**Uncharacterized ABC transporter substrate-binding lipoprotein YvrC (yvrC), Bacillus subtilis [O34805]**

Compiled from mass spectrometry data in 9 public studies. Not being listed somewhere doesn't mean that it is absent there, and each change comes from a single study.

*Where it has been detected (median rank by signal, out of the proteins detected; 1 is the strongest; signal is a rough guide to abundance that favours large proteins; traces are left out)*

pellicle biofilm: no. 770 of 2500 (1 study)
cultured cells: no. 680 of 1700 (5 studies, 480 to 790)
spores: no. 780 of 1300 (1 study)
spores and germinating cells: no. 910 of 1500 (1 study)

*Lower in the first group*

subtilin-induced IsaA production (2 h) vs non-induced [cytosolic fraction of Bacillus subtilis 168 carrying pRAG3::isaA grown in LB medium]: quantified only in non-induced (n=3)
75 g/L surfactin (10 min) vs untreated [Bacillus subtilis strain 168 (KM0) cells grown in mineral salt medium]: 1.6x (n=3)
3% ethanol (60 min) vs untreated, in stressosome deletion strain [Bacillus subtilis PY79 cells with clean deletion of rsbRA-rsbS and all other stressosome components]: 1.9x (n=3)
3% ethanol (60 min) vs untreated, in rsbRA/rsbS stop-codon strain [Bacillus subtilis PY79 cells with stop codons in rsbRA and rsbS and deletion of other stressosome components]: 2x (n=3)
60 min at 54 °C vs before heat shock, wild type [Bacillus subtilis cultures grown in LB medium at 37 °C]: 2.3x (n=3)
ymcA deletion vs (p)ppGpp0 parent, late exponential phase [Bacillus subtilis 168 cells grown in LB]: 1.6x (n=4)